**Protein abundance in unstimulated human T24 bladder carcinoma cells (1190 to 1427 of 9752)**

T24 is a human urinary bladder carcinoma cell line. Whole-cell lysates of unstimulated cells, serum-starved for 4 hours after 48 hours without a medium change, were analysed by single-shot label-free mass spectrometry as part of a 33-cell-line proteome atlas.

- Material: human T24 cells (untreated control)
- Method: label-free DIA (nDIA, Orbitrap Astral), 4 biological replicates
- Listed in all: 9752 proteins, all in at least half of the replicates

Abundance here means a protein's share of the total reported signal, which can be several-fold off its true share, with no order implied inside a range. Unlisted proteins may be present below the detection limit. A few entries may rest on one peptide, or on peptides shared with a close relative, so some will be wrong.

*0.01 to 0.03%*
gene,protein_name
ACAD9,"Complex I assembly factor ACAD9, mitochondrial"
ACIN1,Apoptotic chromatin condensation inducer in the nucleus
ACTL6A,Actin-like protein 6A
ACYP1,Acylphosphatase-1
ADIRF,Adipogenesis regulatory factor
ADISSP,Adipose-secreted signaling protein
AHNAK2,Protein AHNAK2
ALCAM,CD166 antigen
ALDH1B1,"Aldehyde dehydrogenase X, mitochondrial"
ALDH2,"Aldehyde dehydrogenase, mitochondrial"
ALDH3A1,"Aldehyde dehydrogenase, dimeric NADP-preferring"
AP1M1,AP-1 complex subunit mu-1
AP2M1,AP-2 complex subunit mu
ARFIP1,Arfaptin-1
ARL6IP5,PRA1 family protein 3
ARPP19,cAMP-regulated phosphoprotein 19
ATAD3B,ATPase family AAA domain-containing protein 3B
ATL3,Atlastin-3
ATP5ME,"ATP synthase F(0) complex subunit e, mitochondrial"
ATP6AP1,V-type proton ATPase subunit S1
ATP6V0D1,V-type proton ATPase subunit d 1
ATP6V1B2,"V-type proton ATPase subunit B, brain isoform"
AURKC,Aurora kinase C
BROX,BRO1 domain-containing protein BROX
BTF3L4,Transcription factor BTF3 homolog 4
CAB39,Calcium-binding protein 39
CAST,Calpastatin
CAVIN3,Caveolae-associated protein 3
CBX1,Chromobox protein homolog 1
CCAR2,Cell cycle and apoptosis regulator protein 2
CD151,CD151 antigen
CD2AP,CD2-associated protein
CDC5L,Cell division cycle 5-like protein
CDK2,Cyclin-dependent kinase 2
CFL2,Cofilin-2
CIAPIN1,Anamorsin
CKAP5,Cytoskeleton-associated protein 5
CLINT1,Clathrin interactor 1
CLPX,"ATP-dependent clpX-like chaperone, mitochondrial"
CNIH4,Protein cornichon homolog 4
CNP,"2',3'-cyclic-nucleotide 3'-phosphodiesterase"
COPS8,COP9 signalosome complex subunit 8
CPOX,"Oxygen-dependent coproporphyrinogen-III oxidase, mitochondrial"
CRMP1,Dihydropyrimidinase-related protein 1
CRYZ,Quinone oxidoreductase
CSDE1,Cold shock domain-containing protein E1
CTBP1,C-terminal-binding protein 1
CUL4A,Cullin-4A
CUTA,Protein CutA
DCTN1,Dynactin subunit 1
DDX23,Probable ATP-dependent RNA helicase DDX23
DDX42,ATP-dependent RNA helicase DDX42
DDX47,Probable ATP-dependent RNA helicase DDX47
DFFA,DNA fragmentation factor subunit alpha
DNAJB11,DnaJ homolog subfamily B member 11
DNAJC7,DnaJ homolog subfamily C member 7
DNM3,Dynamin-3
DRAP1,Dr1-associated corepressor
DTD1,D-aminoacyl-tRNA deacylase 1
DYNC1LI1,Cytoplasmic dynein 1 light intermediate chain 1
EEA1,Early endosome antigen 1
EIF2A,Eukaryotic translation initiation factor 2A
EIF2B1,Translation initiation factor eIF2B subunit alpha
ENAH,Protein enabled homolog
ESYT2,Extended synaptotagmin-2
EXOSC9,Exosome complex component RRP45
FAF2,FAS-associated factor 2
FAH,Fumarylacetoacetase
FAM3C,Protein FAM3C
FAM98B,Protein FAM98B
FIS1,Mitochondrial fission 1 protein
FLII,Protein flightless-1 homolog
FLOT2,Flotillin-2
FXR1,RNA-binding protein FXR1
GGH,Gamma-glutamyl hydrolase
GLG1,Golgi apparatus protein 1
GNA11,Guanine nucleotide-binding protein subunit alpha-11
GNB1,Guanine nucleotide-binding protein G(I)/G(S)/G(T) subunit beta-1
GPD2,"Glycerol-3-phosphate dehydrogenase, mitochondrial"
GPX8,Probable glutathione peroxidase 8
GSDME,Gasdermin-E
GSR,"Glutathione reductase, mitochondrial"
GSTK1,Glutathione S-transferase kappa 1
HACD3,Very-long-chain (3R)-3-hydroxyacyl-CoA dehydratase 3
HEBP1,Heme-binding protein 1
HM13,Signal peptide peptidase
HMGN1,Non-histone chromosomal protein HMG-14
HNRNPUL1,Heterogeneous nuclear ribonucleoprotein U-like protein 1
HPCAL1,Hippocalcin-like protein 1
IDH3A,"Isocitrate dehydrogenase [NAD] subunit alpha, mitochondrial"
IMMT,MICOS complex subunit MIC60
ISOC1,Isochorismatase domain-containing protein 1
ITPA,Inosine triphosphate pyrophosphatase
KPNA3,Importin subunit alpha-4
KRR1,KRR1 small subunit processome component homolog
LMAN1,Protein ERGIC-53
LRRC40,Leucine-rich repeat-containing protein 40
LSM6,U6 snRNA-associated Sm-like protein LSm6
LYPLA1,Acyl-protein thioesterase 1
MAD2L1,Mitotic spindle assembly checkpoint protein MAD2A
MAP4K4,Mitogen-activated protein kinase kinase kinase kinase 4
MCM7,DNA replication licensing factor MCM7
ME2,"NAD-dependent malic enzyme, mitochondrial"
MESD,LRP chaperone MESD
MIX23,Protein MIX23
MOGS,Mannosyl-oligosaccharide glucosidase
MRPS23,Small ribosomal subunit protein mS23
MRTO4,mRNA turnover protein 4 homolog
MSH2,DNA mismatch repair protein Msh2
MSH6,DNA mismatch repair protein Msh6
MTA2,Metastasis-associated protein MTA2
MTAP,S-methyl-5'-thioadenosine phosphorylase
MTCH2,Mitochondrial carrier homolog 2
MTDH,Protein LYRIC
MTHFD1L,"Monofunctional C1-tetrahydrofolate synthase, mitochondrial"
MTHFD2,"Bifunctional methylenetetrahydrofolate dehydrogenase/cyclohydrolase, mitochondrial"
MYADM,Myeloid-associated differentiation marker
MYG1,MYG1 exonuclease
NAPA,Alpha-soluble NSF attachment protein
NCKAP1,Nck-associated protein 1
NDRG3,Protein NDRG3
NDUFA5,NADH dehydrogenase [ubiquinone] 1 alpha subcomplex subunit 5
NDUFA8,NADH dehydrogenase [ubiquinone] 1 alpha subcomplex subunit 8
NDUFA9,"NADH dehydrogenase [ubiquinone] 1 alpha subcomplex subunit 9, mitochondrial"
NDUFS1,"NADH-ubiquinone oxidoreductase 75 kDa subunit, mitochondrial"
NDUFS3,"NADH dehydrogenase [ubiquinone] iron-sulfur protein 3, mitochondrial"
NDUFS5,NADH dehydrogenase [ubiquinone] iron-sulfur protein 5
NDUFV2,"NADH dehydrogenase [ubiquinone] flavoprotein 2, mitochondrial"
NENF,Neudesin
NIT2,Omega-amidase NIT2
NLN,"Neurolysin, mitochondrial"
NLRP13,"NACHT, LRR and PYD domains-containing protein 13"
NMT2,Glycylpeptide N-tetradecanoyltransferase 2
NNMT,Nicotinamide N-methyltransferase
NOLC1,Nucleolar and coiled-body phosphoprotein 1
NOP56,Nucleolar protein 56
NOP58,Nucleolar protein 58
NRDC,Nardilysin
NSF,Vesicle-fusing ATPase
NUP107,Nuclear pore complex protein Nup107
NUP50,Nuclear pore complex protein Nup50
OCIAD2,OCIA domain-containing protein 2
OSTF1,Osteoclast-stimulating factor 1
P3H1,Prolyl 3-hydroxylase 1
PAIP1,Polyadenylate-binding protein-interacting protein 1
PAK1,Serine/threonine-protein kinase PAK 1
PALLD,Palladin
PES1,Pescadillo homolog
PFDN1,Prefoldin subunit 1
PFDN5,Prefoldin subunit 5
PLOD1,"Procollagen-lysine,2-oxoglutarate 5-dioxygenase 1"
PMPCA,Mitochondrial-processing peptidase subunit alpha
PNPT1,"Polyribonucleotide nucleotidyltransferase 1, mitochondrial"
POLDIP3,Polymerase delta-interacting protein 3
POLR2B,DNA-directed RNA polymerase II subunit RPB2
PPIH,Peptidyl-prolyl cis-trans isomerase H
PPP2R5C,Serine/threonine-protein phosphatase 2A 56 kDa regulatory subunit gamma isoform
PPP3CA,Protein phosphatase 3 catalytic subunit alpha
PRKAR1A,cAMP-dependent protein kinase type I-alpha regulatory subunit
PRKAR2A,cAMP-dependent protein kinase type II-alpha regulatory subunit
PRPF40A,Pre-mRNA-processing factor 40 homolog A
PSMD12,26S proteasome non-ATPase regulatory subunit 12
PSMG1,Proteasome assembly chaperone 1
PYCARD,Apoptosis-associated speck-like protein containing a CARD
PYGL,"Glycogen phosphorylase, liver form"
QKI,KH domain-containing RNA-binding protein QKI
RAB10,Ras-related protein Rab-10
RAB1A,Ras-related protein Rab-1A
RAB3D,Ras-related protein Rab-3D
RAB6A,Ras-related protein Rab-6A
RAE1,mRNA export factor RAE1
RBBP4,Histone-binding protein RBBP4
RBM39,RNA-binding protein 39
RBM4B,RNA-binding protein 4B
REXO2,"Oligoribonuclease, mitochondrial"
RPA3,Replication protein A 14 kDa subunit
RPL37A,Large ribosomal subunit protein eL43
RPS29,Small ribosomal subunit protein uS14
RRP9,U3 small nucleolar RNA-interacting protein 2
SACM1L,Phosphatidylinositol-3-phosphatase SAC1
SART3,"Spliceosome associated factor 3, U4/U6 recycling protein"
SCRN1,Secernin-1
SDC1,Syndecan-1
SDCBP,Syntenin-1
SEC23A,Protein transport protein Sec23A
SEC24C,Protein transport protein Sec24C
SEPTIN10,Septin-10
SGTA,Small glutamine-rich tetratricopeptide repeat-containing protein alpha
SKP1,S-phase kinase-associated protein 1
SLC25A13,"Electrogenic aspartate/glutamate antiporter SLC25A13, mitochondrial"
SLC29A1,Equilibrative nucleoside transporter 1
SMC1A,Structural maintenance of chromosomes protein 1A
SMU1,WD40 repeat-containing protein SMU1
SNRNP40,U5 small nuclear ribonucleoprotein 40 kDa protein
SNRPB2,U2 small nuclear ribonucleoprotein B''
SNX2,Sorting nexin-2
SNX5,Sorting nexin-5
SNX9,Sorting nexin-9
SPTBN2,"Spectrin beta chain, non-erythrocytic 2"
SRP68,Signal recognition particle subunit SRP68
SRRM1,Serine/arginine repetitive matrix protein 1
SRSF11,Serine/arginine-rich splicing factor 11
STAT1,Signal transducer and activator of transcription 1-alpha/beta
STX7,Syntaxin-7
SYNE1,Nesprin-1
SYNGR2,Synaptogyrin-2
TAGLN3,Transgelin-3
TBL1XR1,F-box-like/WD repeat-containing protein TBL1XR1
TCOF1,Treacle protein
TES,Testin
TIAL1,Nucleolysin TIAR
TIMM50,Mitochondrial import inner membrane translocase subunit TIM50
TJP1,Tight junction protein 1
TJP2,Tight junction protein 2
TM9SF4,Transmembrane 9 superfamily member 4
TMA7B,Translation machinery-associated protein 7B
TMEM33,Transmembrane protein 33
TMX3,Protein disulfide-isomerase TMX3
TMX4,Thioredoxin-related transmembrane protein 4
TNKS1BP1,182 kDa tankyrase-1-binding protein
TOP2B,DNA topoisomerase 2-beta
TPP2,Tripeptidyl-peptidase 2
TPR,Nucleoprotein TPR
TTC1,Tetratricopeptide repeat protein 1
UBA3,NEDD8-activating enzyme E1 catalytic subunit
UBA6,Ubiquitin-like modifier-activating enzyme 6
UBAP2L,Ubiquitin-associated protein 2-like
UBQLN4,Ubiquilin-4
UBR4,E3 ubiquitin-protein ligase UBR4
UFL1,E3 UFM1-protein ligase 1
UNC45A,Protein unc-45 homolog A
UPF1,Regulator of nonsense transcripts 1
UQCRQ,Cytochrome b-c1 complex subunit 8
VASP,Vasodilator-stimulated phosphoprotein
VAV2,Guanine nucleotide exchange factor VAV2
VBP1,Prefoldin subunit 3
XPO5,Exportin-5
ZNF207,BUB3-interacting and GLEBS motif-containing protein ZNF207